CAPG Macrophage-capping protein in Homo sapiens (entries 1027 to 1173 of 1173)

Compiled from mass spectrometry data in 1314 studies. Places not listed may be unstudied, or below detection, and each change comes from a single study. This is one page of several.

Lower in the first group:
* 22Rv1 prostate cancer cells vs benign RWPE-1 cells, both in MEM, in human 22Rv1 prostate cancer cells vs human RWPE-1 benign prostate epithelial cells: 16x (n=3)
* SARS-CoV-2 infection vs mock, in primary human brain astrocytes cultured from healthy cortical tissue: 1.4x (n=3)
* HIV-1 and SARS-CoV-2 co-infection vs mock, in primary human brain astrocytes cultured from healthy cortical tissue: 1.6x (n=3)
* EBV infection (2 days) vs uninfected, in primary B cells isolated from human peripheral blood and cultured: 2x (n=3)
* EBV infection (4 days) vs uninfected, in primary B cells isolated from human peripheral blood and cultured: 4.5x (n=3)
* EBV infection (7 days) vs uninfected, in primary B cells isolated from human peripheral blood and cultured: 4.8x (n=3)
* EBV infection (14 days) vs uninfected, in primary B cells isolated from human peripheral blood and cultured: 4.8x (n=3)
* EBV infection (28 days) vs uninfected, in primary B cells isolated from human peripheral blood and cultured: 6.1x (n=3)
* ARDS vs healthy control, in sorted CD14++CD16- classical blood monocytes of adults: 3.3x (n=4)
* 3D culture vs 2D culture, in human C3A hepatocellular carcinoma cells: 1.8x (n=3)
* AML1-ETO-positive vs AML1-ETO-negative AML, in CD34+ bone marrow cells from adults with acute myeloid leukemia: 9.3x (n=4)
* development group (neonates and infants) vs children and adults, in brain microvessels isolated from post-mortem human cortex: 2.9x (n=10)
* 96 h after BCR stimulation vs before stimulation, in primary chronic lymphocytic leukemia B cells from peripheral blood of patients, cultured ex vivo: 1.5x (n=6)
* CHIP knockout vs wild type, both with DMSO, in human cultured cell line: 2.4x (n=3)
* 14 days of differentiation (PBS) vs undifferentiated, in human neural stem cells differentiated in culture for 14 days vs human neural stem cells in culture: 2.3x (n=3)
* 30 days of differentiation vs undifferentiated stem cells, in human neocortex-derived neuroepithelial stem cell cultures: 2.4x (n=3)
* 60 days of differentiation vs undifferentiated stem cells, in human neocortex-derived neuroepithelial stem cell cultures: 2.5x (n=3)
* 90 days of differentiation vs undifferentiated stem cells, in human neocortex-derived neuroepithelial stem cell cultures: 1.9x (n=3)
* 120 days of differentiation vs undifferentiated stem cells, in human neocortex-derived neuroepithelial stem cell cultures: 4.1x (n=2)
* embryoid bodies vs iPSCs, in embryoid bodies differentiated from human hi12 iPSCs vs human hi12 induced pluripotent stem cells: 2.3x (n=3)
* TM9SF2 knockdown vs non-targeting shRNA control, in human H460 lung cancer cells: 1.7x (n=3)
* BRG1 knockout after 8 months vs early time point, in human HCT116 colorectal cancer cells: 1.5x (n=2)
* chronic heat stress 39 °C for 4 days vs 37 °C, wild type, in human HEK293T cells: 2.6x (n=3)
* PNPLA3-I148M vs wild-type PNPLA3, in human Hep3B hepatoma cells with endogenous PNPLA3 (HiBiT-tagged): 1.8x (n=8)
* PNPLA3-I148M vs wild-type PNPLA3, both treated with oleic acid for 16 h, in human Hep3B hepatoma cells with endogenous PNPLA3 (HiBiT-tagged): 1.9x (n=8)
* HNF4A DNA-binding domain deletion vs wild type, at day 9, in hepatic progenitor cells (day 9 of differentiation) derived from human embryonic stem cells: 1.7x (n=4)
* serum-free substitute vs fetal bovine serum at seeding, 2 weeks culture, in 3D spheroids of primary human hepatocytes: 2.3x (n=4)
* serum-free substitute vs fetal bovine serum at seeding, 3 weeks culture, in 3D spheroids of primary human hepatocytes: 2.5x (n=4)
* HCMV infection (72 h) vs mock, in wild-type cells, in human HFF-1 foreskin fibroblasts: 1.6x (n=4)
* MG132 (from 2 h after infection) vs no MG132, in vaccinia virus infection at 12 h, in human HFFF-TERT fibroblasts: 1.3x (n=3)
* fludarabine-resistant vs sensitive cells, both with DMSO, in human HG-3 chronic lymphocytic leukaemia cells, fludarabine-resistance model 3 (doubling exposure): 1.9x (n=4)
* Inflachromene (5 days) vs untreated, in proliferative early-passage human IMR90 lung fibroblasts: 1.7x (n=3)
* Ngn2-induced neurons (18 days) vs hiPSCs, in human hiPSC-derived Ngn2-induced neurons vs human hiPSCs: 4.9x (n=2)
* day 4 vs day 0 of neuronal differentiation, in H9 human embryonic stem cells differentiating into induced neurons by NGN2 induction: 1.9x (n=2)
* day 6 vs day 0 of neuronal differentiation, in H9 human embryonic stem cells differentiating into induced neurons by NGN2 induction: 3.4x (n=2)
* day 8 vs day 0 of neuronal differentiation, in H9 human embryonic stem cells differentiating into induced neurons by NGN2 induction: 5.5x (n=2)
* day 10 vs day 0 of neuronal differentiation, in H9 human embryonic stem cells differentiating into induced neurons by NGN2 induction: 8.4x (n=2)
* day 12 vs day 0 of neuronal differentiation, in H9 human embryonic stem cells differentiating into induced neurons by NGN2 induction: 10x (n=2)
* 9 days of differentiation vs undifferentiated iPSCs, in human iPSC-derived NGN2-induced glial-free excitatory neurons (igNeurons) differentiated from iPSCs: 2.4x (n=3)
* day 15 vs day 9 of differentiation, in human iPSC-derived NGN2-induced glial-free excitatory neurons (igNeurons) differentiated from iPSCs: 2x (n=3)
* day 40 neurons vs undifferentiated iPSCs, in human iPSC-derived NGN2-induced glial-free excitatory neurons (igNeurons) differentiated from iPSCs: quantified only in iPSC day 0 (n=3)
* day 7 of neuronal induction vs undifferentiated iPSCs, in human iPSC-derived cells carrying doxycycline-inducible NGN2, cultured feeder-free: 2.7x (n=3)
* day 14 of neuronal induction vs undifferentiated iPSCs, in human iPSC-derived cells carrying doxycycline-inducible NGN2, cultured feeder-free: 8.1x (n=3)
* iPSC 201B7 vs parental dermal fibroblasts, in human induced pluripotent stem cells 201B7 vs human dermal fibroblasts HDF1388 in culture: 5.5x (n=3)
* lesional psoriasis skin vs healthy control skin, in laser-microdissected inner epidermis (excluding stratum corneum) of human skin biopsies: 1.6x (n=8)
* pro-fibrotic conditions (no bFGF, higher seeding density) vs control (bFGF), in decellularized extracellular matrix deposited by iPSC-derived cardiac fibroblasts: 2.5x (n=3)
* day 60 vs day 5 of maturation, cTnC D65A mutant, in human iPSC-derived cardiomyocytes: 6.4x (n=3)
* day 3 of neuronal differentiation vs undifferentiated iPSCs, in human KOLF2.1J iPSCs differentiated into neurons in culture: 1.7x (n=5)
* day 7 of neuronal differentiation vs undifferentiated iPSCs, in human KOLF2.1J iPSCs differentiated into neurons in culture: 3.7x (n=5)
* day 10 of neuronal differentiation vs undifferentiated iPSCs, in human KOLF2.1J iPSCs differentiated into neurons in culture: 5.2x (n=5)
* day 14 of neuronal differentiation vs undifferentiated iPSCs, in human KOLF2.1J iPSCs differentiated into neurons in culture: 7.7x (n=5); this study has 2 more such comparisons
* day 5 vs day 0 of doxycycline-induced NGN3 differentiation, in human NGN3-inducible iPSC-derived neurons (NGN3m line) differentiated in culture: 2.1x (n=3)
* day 5 vs day 3 of doxycycline-induced NGN3 differentiation, in human NGN3-inducible iPSC-derived neurons (NGN3m line) differentiated in culture: 3.2x (n=3)
* chronic BRAF-inhibitor resistant vs parental, both DMSO-treated, in human K029A melanoma cells: 10x (n=3)
* imatinib-resistant ImR vs parental K562, both drug-free, in human K562 chronic myeloid leukemia cells and their imatinib-resistant derivative ImR: 2.2x (n=4)
* differentiation day 2 (48 h) vs proliferating myoblasts (day -1), in immortalized human KM155C25 skeletal muscle satellite cells: 1.3x (n=3)
* hepatocellular carcinoma vs intrahepatic cholangiocarcinoma on normal liver, in fresh-frozen tumour tissue from patients with liver or bile duct cancers: 2.1x (n=6)
* LNCaP prostate cancer cells vs benign RWPE-1 cells, both in MEM, in human LNCaP prostate cancer cells vs human RWPE-1 benign prostate epithelial cells: 46x (n=3)
* squamous cell carcinoma vs adenocarcinoma, in primary non-small cell lung tumours from patients: 1.9x (n=24)
* long-term estrogen-deprived (LTED) vs parental, both serum-starved and unstimulated, in human MCF7 breast cancer cells: 3.6x (n=3)
* tamoxifen-resistant (TAMR) vs parental, both serum-starved and unstimulated, in human MCF7 breast cancer cells: 3.8x (n=3)
* long-term estrogen-deprived (LTED) cells in their own estrogen-free medium vs parental cells in normal medium, in human MCF7 breast cancer cells: 2.3x (n=3)
* tamoxifen-resistant (TAMR) cells with 4-hydroxytamoxifen vs parental cells in normal medium, in human MCF7 breast cancer cells: 2.5x (n=3)
* long-term estrogen deprivation vs parental regular medium, in human MCF7 breast cancer cells: 2.8x (n=3)
* day 10 vs day 1 of differentiation, without IGF1, in primary human myotubes differentiated in culture from skeletal muscle myoblasts in serum-free medium: 1.7x (n=4)
* day 10 vs day 1 of differentiation, with IGF1, in primary human myotubes differentiated in culture from skeletal muscle myoblasts in serum-free medium: 2.1x (n=4)
* day 21 neural stem cells vs day 0 iPSCs, in 3D neural stem cell spheroids derived from human SBAD2 iPSCs by neural induction vs human SBAD2 induced pluripotent stem cells: quantified only in hiPSC D0 (n=5)
* radioresistant OE33R vs parental radiosensitive OE33P, in human OE33 oesophageal adenocarcinoma cells: 1.8x (n=4)
* prostate cancer (all five grades pooled) vs benign prostatic hyperplasia, in prostate tissue from men after radical prostatectomy: 1.9x (n=5)
* signet ring carcinoma cells vs non-cancerous epithelial cells, in laser-microdissected cells from formalin-fixed prostate tissue of a patient with signet ring cell carcinoma: 2.3x (n=3)
* day 18 vs day 0 of neuronal induction, 3D culture, in human ReNcell neural stem cells differentiated into neurons: 1.7x (n=2)
* 10 µM TBBPS vs DMSO (4 days), in in vitro differentiated human SGBS adipocytes: 1.5x (n=4)
* rosiglitazone vs DMSO (8 days), in in vitro differentiated human SGBS adipocytes: 1.9x (n=3)
* 10 µM TBBPA vs DMSO (8 days), in in vitro differentiated human SGBS adipocytes: 1.8x (n=4)
* 10 µM TBBPS vs DMSO (8 days), in in vitro differentiated human SGBS adipocytes: 2.1x (n=4); this study has 2 more such comparisons
* differentiation for 10 days vs undifferentiated, wild type, in human SH-SY5Y neuroblastoma cells: 1.8x (n=3)
* 2 days after wounding vs 1 day after wounding, in full-thickness skin biopsies from leg wounds of healthy older adults: 1.7x (n=14)
* KSR1 knockout vs parental, in human SK-MEL-239 BRAF V600E melanoma cells: 83x (n=3)
* periprosthetic joint infection vs non-infectious arthroplasty failure, in sonicate fluid from arthroplasty components removed at revision surgery from people: 1.5x (n=24)
* 8 days vs 0 min of differentiation, in human pluripotent stem cells differentiating into cerebral organoids: 1.5x (n=4)
* chronic vs acute stimulation at day 6, in in vitro stimulated primary human T cells: 2x (n=3)
* day 90 vs day 60, in intact dorsal forebrain-enriched telencephalic organoids grown from human H9 embryonic stem cells: 1.4x (n=3)
* Sertoli cell only syndrome vs obstructive azoospermia with normal spermatogenesis, in formalin-fixed paraffin-embedded testis biopsies from men with azoospermia: 1.8x (n=9)

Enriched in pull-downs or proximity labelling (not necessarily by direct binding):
* 3D spheroids (tumor-initiating cell enriched) vs 2D culture, in human L3.6pl pancreatic cancer cells: 2x (n=2)

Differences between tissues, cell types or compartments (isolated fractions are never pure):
* embryonal carcinoma cells vs foreskin fibroblasts, in Homo sapiens: 3x lower (n=3)
* anion exchange late peak vs protein extract, in guanidine-HCl extracts of thoracic aortic aneurysm tissue from patients: 13x lower (n=4)
* anion exchange early peak vs protein extract, in guanidine-HCl extracts of thoracic aortic aneurysm tissue from patients: quantified only in Protein extract (n=3)
* heparin cation exchange peak vs protein extract, in guanidine-HCl extracts of thoracic aortic aneurysm tissue from patients: 7.8x lower (n=4)
* density fraction 8 vs fraction 1, in extracellular vesicles isolated by density gradient from postmortem brain tissue of individuals with Alzheimer's disease: 2.5x lower (n=5)
* milk fat globule membrane fraction vs intact milk fat globules, in washed milk fat globules from human breast milk: 3.3x lower (n=12)
* immune-enriched vs tumor-enriched cellular neighborhood, in archival FFPE triple-negative breast cancer tissue, laser-microdissected cellular neighborhoods: 3.8x higher (n=4)
* nucleus vs cytosol, resting cells, in Homo sapiens CD4+ T cells: 3.6x lower (n=3)
* membrane/organelle fraction vs cytosol, resting cells, in Homo sapiens CD4+ T cells: 3.6x lower (n=3)
* CD8+ T cells vs B cells, in Homo sapiens: 11x lower (n=4)
* isolated cerebral vessels vs bulk cortical tissue, in cortical brain tissue of healthy adult humans: 4.8x lower (n=4)
* cortical plate vs ventricular zone, in microdissected layers of human developing neocortex: 4x lower (n=4, technical repeats)
* supermeres vs extracellular vesicle pellet, 2D culture, in conditioned medium of human DiFi colorectal cancer cells: quantified only in Supermere 2D (n=3)
* embryonic stem cells vs foreskin fibroblasts, in Homo sapiens: 2.5x lower (n=3)
* FOXJ1-positive vs FOXJ1-negative epithelium, in laser-microdissected epithelial cells from human fallopian tube lesions and high-grade serous carcinoma: 2.9x lower (n=25)
* fibroblasts vs embryonic stem cells, in Homo sapiens: 3.4x lower (n=3)
* fibroblasts vs iPSCs, in Homo sapiens: 1.9x higher (n=3)
* foreskin fibroblasts vs H9 embryonic stem cells, in Homo sapiens: 1.9x higher (n=3)
* foreskin fibroblasts vs HS980 embryonic stem cells, in Homo sapiens: 1.4x higher (n=3)
* nuclear vs cytoplasmic fraction, mock-infected, in Homo sapiens foreskin fibroblasts: 13x lower (n=3)
* tumor cell regions vs cancer-associated fibroblast regions, in Homo sapiens: 1.7x higher (n=3)
* red HAVOC partition vs bulk section, in FFPE IDH-wild-type glioblastoma tissue sections: 1.8x lower (n=3)
* yellow vs red HAVOC partition, in FFPE IDH-wild-type glioblastoma tissue sections: 2x higher (n=3)
* HCT116 vs HCT15 cells, both with BSA vehicle, in Homo sapiens: 7.1x higher (n=6)
* hepatic stellate cells vs hepatocytes, in Homo sapiens: quantified only in Stellate cells (n=3)
* HepG2 cells vs PH5CH hepatocytes, in Homo sapiens: 6.3x lower (n=3)
* HT-29 cells vs iPSCs, in Homo sapiens: 2.3x higher (n=3)
* Huh-7 Lunet hepatoma cells vs HEK293 cells, in Homo sapiens: quantified only in Huh-7 Lunet (n=4)
* HUVECs vs iPSCs, in Homo sapiens: 8.9x higher (n=3)
* KURAMOCHI vs OVSAHO cells, in Homo sapiens: 3.9x higher (n=6)
* KURAMOCHI vs CAOV3 cells, in Homo sapiens: 3.2x lower (n=6)
* left atrium vs left ventricle, in human heart tissue biopsies from patients undergoing mitral valve surgery: 2.5x higher (n=3)
* low-density vs normal-density neutrophils, both from G-CSF-treated donors, in Homo sapiens: 2.8x lower (n=6)
* blood vessels vs alveoli, in laser-microdissected formalin-fixed paraffin-embedded lung sections from people with idiopathic pulmonary fibrosis: 3.5x lower (n=3)
* MCF-7 vs HEK293 cells, in Homo sapiens: 5.9x higher (n=3)
* MoVes vs small EVs, in extracellular vesicles from human MDA-MB-231 breast cancer cells: 2x higher (n=3)
* monocytes vs CD8+ T cells, in Homo sapiens: 18x higher (n=4)
* nucleus vs whole cell input, in human neural stem cells: 2x lower (n=4)
* nucleus vs cytosol, in human neural stem cells: 2.4x lower (n=4)
* hSYN1::dTomato+ neurons vs SOX2::EGFP+ progenitors at day 40, in Homo sapiens: 1.4x lower (n=3)
* hSYN1::dTomato+ neurons vs SOX2::EGFP+ progenitors at day 60, in Homo sapiens: 1.7x lower (n=3)
* islets vs exocrine tissue, non-pregnant, in Homo sapiens: 2.5x lower (n=6)
* PC3 vs 22RV1 cells, both vehicle controls in full medium, in Homo sapiens: 4.3x higher (n=2)
* SCC-25 cells vs HSC-6 cells, in Homo sapiens: 7.6x higher (n=3)
* skull vs vertebra, in Homo sapiens: 2.2x lower (n=15)
* subacromial bursa vs supraspinatus tendon, in Homo sapiens: 1.6x lower (n=7)
* small extracellular vesicles vs cell lysate, in human SW480 colorectal cancer cells: 3.3x higher (n=3)
* large extracellular vesicles vs cell lysate, in human SW480 colorectal cancer cells: 4.8x higher (n=3)
* small membrane-bound remnants vs cell lysate, in human SW480 colorectal cancer cells: 1.7x higher (n=3)
* small extracellular vesicles vs cell lysate, in human SW620 colorectal cancer cells: 4x higher (n=3)
* large extracellular vesicles vs cell lysate, in human SW620 colorectal cancer cells: 5.4x higher (n=3)
* small membrane-bound remnants vs cell lysate, in human SW620 colorectal cancer cells: 4.1x higher (n=3)
* fibroblast-like synoviocytes vs mesenchymal stromal cells, in Homo sapiens: 4.6x higher (n=5)
* U-937 cells vs Jurkat cells, in Homo sapiens: 3.5x higher (n=3, technical repeats)
* whole adipose tissue vs stromal vascular fraction, in Homo sapiens: 1.8x lower (n=7)
* white matter vs cortex in control brain, in laser-microdissected formalin-fixed post-mortem human brain tissue: 2x higher (n=3)

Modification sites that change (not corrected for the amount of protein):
* S15 phosphorylation (P40121): 10% serum (10 min) vs untreated, in human ML-1 cells: 35x lower (n=4)
* S337 phosphorylation (P40121): lapatinib (24 h) vs DMSO, in human OE19 oesophageal adenocarcinoma cells: 2.3x lower (n=3)
* T212 phosphorylation (P40121): SCF (8 min) vs untreated, in human skin-derived mast cells cultured from skin: 1.7x higher (n=3)
* T212 phosphorylation (P40121): SCF (30 min) vs untreated, in human skin-derived mast cells cultured from skin: 2.1x higher (n=3)
* T212 phosphorylation (P40121): SCF (8 min) vs untreated, in human skin-derived mast cells cultured from foreskin tissue: 1.7x higher (n=3)
* T212 phosphorylation (P40121): SCF (30 min) vs untreated, in human skin-derived mast cells cultured from foreskin tissue: 2.1x higher (n=3)
* Y252 phosphotyrosine (P40121): ETC-159 (56 h) vs vehicle, in orthotopic xenograft tumours of human HPAF-II pancreatic cancer cells in NSG mice: 1.6x lower (n=5)